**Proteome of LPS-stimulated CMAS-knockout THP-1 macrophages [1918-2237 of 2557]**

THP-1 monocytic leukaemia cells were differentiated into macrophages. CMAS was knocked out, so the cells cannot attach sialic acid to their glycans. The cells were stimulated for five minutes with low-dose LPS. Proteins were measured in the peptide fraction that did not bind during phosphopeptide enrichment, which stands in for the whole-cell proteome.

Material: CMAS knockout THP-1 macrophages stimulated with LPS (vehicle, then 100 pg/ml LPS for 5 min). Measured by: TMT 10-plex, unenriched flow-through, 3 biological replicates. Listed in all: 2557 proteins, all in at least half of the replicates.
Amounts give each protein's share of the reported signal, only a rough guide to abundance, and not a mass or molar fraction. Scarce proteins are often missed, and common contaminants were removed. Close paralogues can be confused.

rank	gene	protein	share (ppm)
1918	EXOSC6	Exosome complex component MTR3	14
1919	PRRC2A	Protein PRRC2A	14
1920	PAPOLA	Poly(A) polymerase alpha	14
1921	HDDC2	5'-deoxynucleotidase HDDC2	14
1922	DENND3	DENN domain-containing protein 3	13
1923	DAP3	Small ribosomal subunit protein mS29	13
1924	TMEM165	Putative divalent cation/proton antiporter TMEM165	13
1925	NEMF	Ribosome quality control complex subunit NEMF	13
1926	PMM2	Phosphomannomutase 2	13
1927	SUGP2	SURP and G-patch domain-containing protein 2	13
1928	TRIM24	Transcription intermediary factor 1-alpha	13
1929	PPME1	Protein phosphatase methylesterase 1	13
1930	TATDN1	Deoxyribonuclease TATDN1	13
1931	NUP155	Nuclear pore complex protein Nup155	13
1932	TSSC4	U5 small nuclear ribonucleoprotein TSSC4	13
1933	GRWD1	Glutamate-rich WD repeat-containing protein 1	13
1934	HTATIP2	Protein HTATIP2	13
1935	DNAJC10	DnaJ homolog subfamily C member 10	13
1936	DHX30	ATP-dependent RNA helicase DHX30	13
1937	RMDN3	Regulator of microtubule dynamics protein 3	13
1938	RRM2	Ribonucleoside-diphosphate reductase subunit M2	13
1939	GOLGA3	Golgin subfamily A member 3	13
1940	DDX3Y	ATP-dependent RNA helicase DDX3Y	13
1941	CBL	E3 ubiquitin-protein ligase CBL	13
1942	PRKCB	Protein kinase C beta type	13
1943	YKT6	Synaptobrevin homolog YKT6	13
1944	SEC16A	Protein transport protein Sec16A	13
1945	DDRGK1	DDRGK domain-containing protein 1	13
1946	ASAH1	Acid ceramidase	13
1947	SERF2	Small EDRK-rich factor 2	13
1948	NCOA5	Nuclear receptor coactivator 5	13
1949	UBA5	Ubiquitin-like modifier-activating enzyme 5	13
1950	THUMPD1	THUMP domain-containing protein 1	12
1951	SCAMP2	Secretory carrier-associated membrane protein 2	12
1952	PIR	Pirin	12
1953	DYNLT1	Dynein light chain Tctex-type 1	12
1954	OGT	UDP-N-acetylglucosamine--peptide N-acetylglucosaminyltransferase 110 kDa subunit	12
1955	SMS	Spermine synthase	12
1956	TRMT1L	tRNA (guanine(27)-N(2))-dimethyltransferase	12
1957	RAD23A	UV excision repair protein RAD23 homolog A	12
1958	ANO6	Anoctamin-6	12
1959	PURB	Transcriptional regulator protein Pur-beta	12
1960	NDUFS1	NADH-ubiquinone oxidoreductase 75 kDa subunit, mitochondrial	12
1961	ARFGEF1	Brefeldin A-inhibited guanine nucleotide-exchange protein 1	12
1962	HAGH	Hydroxyacylglutathione hydrolase, mitochondrial	12
1963	PDIA5	Protein disulfide-isomerase A5	12
1964	BAZ1B	Tyrosine-protein kinase BAZ1B	12
1965	FUNDC2	FUN14 domain-containing protein 2	12
1966	RING1	E3 ubiquitin-protein ligase RING1	12
1967	PANX1	Pannexin-1	12
1968	VPS13D	Intermembrane lipid transfer protein VPS13D	12
1969	DIAPH2	Protein diaphanous homolog 2	12
1970	FNTA	Protein farnesyltransferase/geranylgeranyltransferase type-1 subunit alpha	12
1971	UBE2E2	Ubiquitin-conjugating enzyme E2 E2	12
1972	UTP23	rRNA-processing protein UTP23 homolog	12
1973	DHCR7	7-dehydrocholesterol reductase	12
1974	CCDC124	Coiled-coil domain-containing protein 124	12
1975	ACOT7	Cytosolic acyl coenzyme A thioester hydrolase	12
1976	PPM1A	Protein phosphatase 1A	12
1977	PPP1R8	Nuclear inhibitor of protein phosphatase 1	12
1978	TMX2	Thioredoxin-related transmembrane protein 2	12
1979	SEPTIN6	Septin-6	12
1980	GTF2F1	General transcription factor IIF subunit 1	12
1981	MRPL19	Large ribosomal subunit protein bL19m	11
1982	PTPRJ	Receptor-type tyrosine-protein phosphatase eta	11
1983	RPE/RPEL1	Ribulose-phosphate 3-epimerase	11
1984	MRPL4	Large ribosomal subunit protein uL4m	11
1985	TK1	Thymidine kinase, cytosolic	11
1986	INTS3	Integrator complex subunit 3	11
1987	MRE11	Double-strand break repair protein MRE11	11
1988	DHFR	Dihydrofolate reductase	11
1989	RFT1	Man(5)GlcNAc(2)-PP-dolichol translocation protein RFT1	11
1990	PSMD9	26S proteasome non-ATPase regulatory subunit 9	11
1991	PPP6R1	Serine/threonine-protein phosphatase 6 regulatory subunit 1	11
1992	NDUFB6	NADH dehydrogenase [ubiquinone] 1 beta subcomplex subunit 6	11
1993	NUP160	Nuclear pore complex protein Nup160	11
1994	MCCC1	Methylcrotonoyl-CoA carboxylase subunit alpha, mitochondrial	11
1995	RPIA	Ribose-5-phosphate isomerase	11
1996	NUP214	Nuclear pore complex protein Nup214	11
1997	CRAT	Carnitine O-acetyltransferase	11
1998	LSM14A	Protein LSM14 homolog A	11
1999	PLA2G4A	Cytosolic phospholipase A2	11
2000	STK26	Serine/threonine-protein kinase 26	11
2001	MRPL48	Large ribosomal subunit protein mL48	11
2002	ARAP1	Arf-GAP with Rho-GAP domain, ANK repeat and PH domain-containing protein 1	11
2003	PXK	PX domain-containing protein kinase-like protein	11
2004	ZNF516	Zinc finger protein 516	11
2005	BIN2	Bridging integrator 2	11
2006	HYPK	Huntingtin-interacting protein K	11
2007	BOP1	Ribosome biogenesis protein BOP1	11
2008	SEC61G	Protein transport protein Sec61 subunit gamma	11
2009	MRPL44	Large ribosomal subunit protein mL44	11
2010	LYPLA2	Acyl-protein thioesterase 2	11
2011	GGH	Gamma-glutamyl hydrolase	11
2012	UXS1	UDP-glucuronic acid decarboxylase 1	11
2013	DFFA	DNA fragmentation factor subunit alpha	11
2014	DIS3	Exosome complex exonuclease RRP44	11
2015	UNC93B1	Protein unc-93 homolog B1	11
2016	NOB1	RNA-binding protein NOB1	10
2017	SPCS3	Signal peptidase complex subunit 3	10
2018	PML	Protein PML	10
2019	BAG6	Large proline-rich protein BAG6	10
2020	KPNA2	Importin subunit alpha-1	10
2021	NCF2	Neutrophil cytosol factor 2	10
2022	RABGGTB	Geranylgeranyl transferase type-2 subunit beta	10
2023	RBM42	RNA-binding protein 42	10
2024	NKRF	NF-kappa-B-repressing factor	10
2025	MAP2K1	Dual specificity mitogen-activated protein kinase kinase 1	10
2026	AMPD2	AMP deaminase 2	10
2027	SLC44A1	Choline transporter-like protein 1	10
2028	OAS2	2'-5'-oligoadenylate synthase 2	10
2029	POLE3	DNA polymerase epsilon subunit 3	10
2030	C5AR1	C5a anaphylatoxin chemotactic receptor 1	10
2031	DEF6	Differentially expressed in FDCP 6 homolog	10
2032	GCDH	Glutaryl-CoA dehydrogenase, mitochondrial	10
2033	SKIC3	Superkiller complex protein 3	10
2034	MEMO1	Protein MEMO1	10
2035	PEX11B	Peroxisomal membrane protein 11B	10
2036	EIF2B3	Translation initiation factor eIF2B subunit gamma	10
2037	PPP1CC	Serine/threonine-protein phosphatase PP1-gamma catalytic subunit	10
2038	EPS15	Epidermal growth factor receptor substrate 15	9.9
2039	EIF2B5	Translation initiation factor eIF2B subunit epsilon	9.9
2040	MPDU1	Mannose-P-dolichol utilization defect 1 protein	9.9
2041	PITHD1	PITH domain-containing protein 1	9.7
2042	PIN1	Peptidyl-prolyl cis-trans isomerase NIMA-interacting 1	9.6
2043	PLRG1	Pleiotropic regulator 1	9.6
2044	TOM1	Target of Myb1 membrane trafficking protein	9.6
2045	IRF2BP2	Interferon regulatory factor 2-binding protein 2	9.5
2046	VAMP7	Vesicle-associated membrane protein 7	9.5
2047	DDI2	Protein DDI1 homolog 2	9.5
2048	NUP50	Nuclear pore complex protein Nup50	9.5
2049	PCK2	Phosphoenolpyruvate carboxykinase [GTP], mitochondrial	9.5
2050	GRIPAP1	GRIP1-associated protein 1	9.5
2051	RBM47	RNA-binding protein 47	9.5
2052	CSNK1A1	Casein kinase I isoform alpha	9.5
2053	APPL1	DCC-interacting protein 13-alpha	9.4
2054	TBXAS1	Thromboxane-A synthase	9.4
2055	MRPL1	Large ribosomal subunit protein uL1m	9.4
2056	NECAP2	Adaptin ear-binding coat-associated protein 2	9.4
2057	MX1	Interferon-induced GTP-binding protein Mx1	9.4
2058	ATXN2	Ataxin-2	9.3
2059	VPS13C	Intermembrane lipid transfer protein VPS13C	9.3
2060	MECP2	Methyl-CpG-binding protein 2	9.3
2061	EGLN1	Egl nine homolog 1	9.3
2062	STX7	Syntaxin-7	9.3
2063	ERLIN1	Erlin-1	9.3
2064	MTHFD1L	Monofunctional C1-tetrahydrofolate synthase, mitochondrial	9.2
2065	DNAJA3	DnaJ homolog subfamily A member 3, mitochondrial	9.1
2066	SART1	U4/U6.U5 tri-snRNP-associated protein 1	9.1
2067	CLN6	Ceroid-lipofuscinosis neuronal protein 6	9.1
2068	EMG1	Ribosomal RNA small subunit methyltransferase NEP1	9
2069	LAMP2	Lysosome-associated membrane glycoprotein 2	9
2070	ABHD10	Palmitoyl-protein thioesterase ABHD10, mitochondrial	9
2071	CD47	Leukocyte surface antigen CD47	8.9
2072	MFAP1	Microfibrillar-associated protein 1	8.9
2073	PGGT1B	Geranylgeranyl transferase type-1 subunit beta	8.9
2074	FNTB	Protein farnesyltransferase subunit beta	8.8
2075	ALDH18A1	Delta-1-pyrroline-5-carboxylate synthase	8.8
2076	KPNA6	Importin subunit alpha-7	8.8
2077	PSMB5	Proteasome subunit beta type-5	8.8
2078	RAVER1	Ribonucleoprotein PTB-binding 1	8.8
2079	MPP1	55 kDa erythrocyte membrane protein	8.7
2080	PES1	Pescadillo homolog	8.7
2081	BTK	Tyrosine-protein kinase BTK	8.7
2082	GAMT	Guanidinoacetate N-methyltransferase	8.6
2083	UBE2Q1	Ubiquitin-conjugating enzyme E2 Q1	8.6
2084	RRAGC	Ras-related GTP-binding protein C	8.6
2085	POLR1A	DNA-directed RNA polymerase I subunit RPA1	8.6
2086	PFAS	Phosphoribosylformylglycinamidine synthase	8.5
2087	NME3	Nucleoside diphosphate kinase 3	8.5
2088	PNKP	Bifunctional polynucleotide phosphatase/kinase	8.5
2089	MFF	Mitochondrial fission factor	8.5
2090	HCCS	Holocytochrome c-type synthase	8.5
2091	ASH2L	Set1/Ash2 histone methyltransferase complex subunit ASH2	8.5
2092	Q6ZSR9	Uncharacterized protein FLJ45252	8.5
2093	ADAM10	Disintegrin and metalloproteinase domain-containing protein 10	8.4
2094	RAB5A	Ras-related protein Rab-5A	8.4
2095	DAXX	Death domain-associated protein 6	8.4
2096	PPAN	Suppressor of SWI4 1 homolog	8.3
2097	LACC1	Purine nucleoside phosphorylase LACC1	8.2
2098	LSM1	U6 snRNA-associated Sm-like protein LSm1	8.2
2099	REL	Proto-oncogene c-Rel	8.2
2100	CARS1	Cysteine--tRNA ligase, cytoplasmic	8.2
2101	UHRF1	E3 ubiquitin-protein ligase UHRF1	8.1
2102	NUP188	Nucleoporin NUP188	8.1
2103	RRP12	RRP12-like protein	8.1
2104	STAG2	Cohesin subunit SA-2	8.1
2105	ENAH	Protein enabled homolog	8.1
2106	OSBP	Oxysterol-binding protein 1	8.1
2107	AGO2	Protein argonaute-2	8.1
2108	AGMAT	Guanidino acid hydrolase, mitochondrial	8
2109	XPO4	Exportin-4	8
2110	OAS3	2'-5'-oligoadenylate synthase 3	8
2111	PFDN6	Prefoldin subunit 6	8
2112	NUP107	Nuclear pore complex protein Nup107	8
2113	SNAP29	Synaptosomal-associated protein 29	8
2114	MTX1	Metaxin-1	7.9
2115	C8orf33	UPF0488 protein C8orf33	7.9
2116	BRCC3	Lys-63-specific deubiquitinase BRCC36	7.9
2117	LIMA1	LIM domain and actin-binding protein 1	7.9
2118	MTX2	Metaxin-2	7.8
2119	ARHGEF6	Rho guanine nucleotide exchange factor 6	7.8
2120	DDX23	Probable ATP-dependent RNA helicase DDX23	7.8
2121	GLB1	Beta-galactosidase	7.8
2122	NUFIP2	FMR1-interacting protein NUFIP2	7.8
2123	MEF2D	Myocyte-specific enhancer factor 2D	7.7
2124	FAM98A	Protein FAM98A	7.7
2125	IAH1	Isoamyl acetate-hydrolyzing esterase 1 homolog	7.7
2126	THOC2	THO complex subunit 2	7.6
2127	SNW1	SNW domain-containing protein 1	7.6
2128	ARID1A	AT-rich interactive domain-containing protein 1A	7.6
2129	BTF3L4	Transcription factor BTF3 homolog 4	7.6
2130	WASHC2C	WASH complex subunit 2C	7.6
2131	RIC8A	Chaperone Ric-8A	7.6
2132	PPM1F	Protein phosphatase 1F	7.6
2133	TAB1	TGF-beta-activated kinase 1 and MAP3K7-binding protein 1	7.5
2134	PHF6	PHD finger protein 6	7.5
2135	DUSP6	Dual specificity protein phosphatase 6	7.5
2136	RCN2	Reticulocalbin-2	7.5
2137	BAG2	BAG family molecular chaperone regulator 2	7.4
2138	NUDT1	Oxidized purine nucleoside triphosphate hydrolase	7.4
2139	OTULINL	Inactive ubiquitin thioesterase OTULINL	7.3
2140	MRPL12	Large ribosomal subunit protein bL12m	7.3
2141	TRIP12	E3 ubiquitin-protein ligase TRIP12	7.3
2142	KPNA3	Importin subunit alpha-4	7.3
2143	PWP1	Periodic tryptophan protein 1 homolog	7.3
2144	AAAS	Aladin	7.2
2145	RNASEH2C	Ribonuclease H2 subunit C	7.2
2146	MRPL39	Large ribosomal subunit protein mL39	7.2
2147	WASHC5	WASH complex subunit 5	7.2
2148	RB1	Retinoblastoma-associated protein	7.1
2149	UBE3C	Ubiquitin-protein ligase E3C	7.1
2150	CLCN7	H(+)/Cl(-) exchange transporter 7	7.1
2151	MYOF	Myoferlin	7.1
2152	LYAR	Cell growth-regulating nucleolar protein	7
2153	NUP62	Nuclear pore glycoprotein p62	7
2154	PTPA	Serine/threonine-protein phosphatase 2A activator	7
2155	RIF1	Telomere-associated protein RIF1	7
2156	CPSF2	Cleavage and polyadenylation specificity factor subunit 2	6.9
2157	GTF3C1	General transcription factor 3C polypeptide 1	6.9
2158	TEX2	Testis-expressed protein 2	6.9
2159	SLC35B2	Adenosine 3'-phospho 5'-phosphosulfate transporter 1	6.9
2160	MTHFD2	Bifunctional methylenetetrahydrofolate dehydrogenase/cyclohydrolase, mitochondrial	6.9
2161	TRA2A	Transformer-2 protein homolog alpha	6.8
2162	SEL1L	Protein sel-1 homolog 1	6.8
2163	CHAMP1	Chromosome alignment-maintaining phosphoprotein 1	6.8
2164	PDHX	Pyruvate dehydrogenase protein X component, mitochondrial	6.8
2165	SLC16A1	Monocarboxylate transporter 1	6.8
2166	UFD1	Ubiquitin recognition factor in ER-associated degradation protein 1	6.7
2167	CUL4B	Cullin-4B	6.7
2168	NUP37	Nucleoporin Nup37	6.7
2169	ADPRS	ADP-ribosylhydrolase ARH3	6.7
2170	TOR1AIP2	Torsin-1A-interacting protein 2	6.6
2171	ASL	Argininosuccinate lyase	6.6
2172	RAB8B	Ras-related protein Rab-8B	6.6
2173	FTSJ3	pre-rRNA 2'-O-ribose RNA methyltransferase FTSJ3	6.6
2174	ILVBL	2-hydroxyacyl-CoA lyase 2	6.6
2175	CERS6	Ceramide synthase 6	6.6
2176	ADGRE5	Adhesion G protein-coupled receptor E5	6.6
2177	NDUFA5	NADH dehydrogenase [ubiquinone] 1 alpha subcomplex subunit 5	6.5
2178	UBE2J1	Ubiquitin-conjugating enzyme E2 J1	6.5
2179	NRP1	Neuropilin-1	6.5
2180	OGFR	Opioid growth factor receptor	6.5
2181	BCL2L13	Bcl-2-like protein 13	6.5
2182	YARS2	Tyrosine--tRNA ligase, mitochondrial	6.5
2183	PC	Pyruvate carboxylase, mitochondrial	6.5
2184	CNOT7	CCR4-NOT transcription complex subunit 7	6.4
2185	WDR18	WD repeat-containing protein 18	6.4
2186	YLPM1	YLP motif-containing protein 1	6.3
2187	CLPTM1L	Lipid scramblase CLPTM1L	6.3
2188	HDAC4	Histone deacetylase 4	6.3
2189	PHIP	PH-interacting protein	6.3
2190	RBM12B	RNA-binding protein 12B	6.3
2191	C11orf54	Ester hydrolase C11orf54	6.2
2192	DENND4B	DENN domain-containing protein 4B	6.2
2193	MRC2	C-type mannose receptor 2	6.2
2194	LMF2	Lipase maturation factor 2	6.1
2195	POP1	Ribonucleases P/MRP protein subunit POP1	6.1
2196	TXNRD2	Thioredoxin reductase 2, mitochondrial	6.1
2197	SCYL1	N-terminal kinase-like protein	6.1
2198	CLPB	Mitochondrial disaggregase	6.1
2199	ATP6AP2	Renin receptor	6.1
2200	ABCF3	ATP-binding cassette sub-family F member 3	6.1
2201	CTNNA1	Catenin alpha-1	6.1
2202	DDX19B	ATP-dependent RNA helicase DDX19B	6
2203	SIPA1	Signal-induced proliferation-associated protein 1	6
2204	ANKHD1	Ankyrin repeat and KH domain-containing protein 1	6
2205	HSPA4L	Heat shock 70 kDa protein 4L	6
2206	LSP1	Lymphocyte-specific protein 1	5.9
2207	RRP9	U3 small nucleolar RNA-interacting protein 2	5.8
2208	DCUN1D1	DCN1-like protein 1	5.8
2209	ECM1	Extracellular matrix protein 1	5.8
2210	METTL3	N(6)-adenosine-methyltransferase catalytic subunit METTL3	5.8
2211	MTMR14	Phosphatidylinositol-3,5-bisphosphate 3-phosphatase MTMR14	5.7
2212	MRPS30	Large ribosomal subunit protein mL65	5.7
2213	LZIC	Protein LZIC	5.7
2214	BMP2K	BMP-2-inducible protein kinase	5.7
2215	GPC4	Glypican-4	5.7
2216	ISG20L2	Interferon-stimulated 20 kDa exonuclease-like 2	5.6
2217	RPA3	Replication protein A 14 kDa subunit	5.6
2218	RPRD2	Regulation of nuclear pre-mRNA domain-containing protein 2	5.6
2219	MOV10	Helicase MOV-10	5.6
2220	RTN3	Reticulon-3	5.5
2221	CBFB	Core-binding factor subunit beta	5.5
2222	EIF1B	Eukaryotic translation initiation factor 1b	5.4
2223	GPS1	COP9 signalosome complex subunit 1	5.4
2224	AP2S1	AP-2 complex subunit sigma	5.4
2225	SKIC2	Superkiller complex protein 2	5.4
2226	PPP4R3A	Serine/threonine-protein phosphatase 4 regulatory subunit 3A	5.4
2227	UBXN7	UBX domain-containing protein 7	5.4
2228	FMNL2	Formin-like protein 2	5.4
2229	ACAP2	Arf-GAP with coiled-coil, ANK repeat and PH domain-containing protein 2	5.4
2230	MSH2	DNA mismatch repair protein Msh2	5.3
2231	MSTO1	Protein misato homolog 1	5.3
2232	RAB27A	Ras-related protein Rab-27A	5.3
2233	PPP1R12A	Protein phosphatase 1 regulatory subunit 12A	5.2
2234	GM2A	Ganglioside GM2 activator	5.2
2235	NCAPD2	Condensin complex subunit 1	5.2
2236	MTOR	Serine/threonine-protein kinase mTOR	5.2
2237	DRG2	Developmentally-regulated GTP-binding protein 2	5.2